# XPC – p125 in Bos taurus [E1BDJ1]

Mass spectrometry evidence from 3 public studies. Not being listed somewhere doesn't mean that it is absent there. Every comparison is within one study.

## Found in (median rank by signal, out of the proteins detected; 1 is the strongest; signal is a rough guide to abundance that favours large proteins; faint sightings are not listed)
  anterior pituitary	#1900 of 3800 (1 study)
  granulosa cells	#2800 of 4100 (1 study)
  arcuate nucleus	#3000 of 4300 (1 study)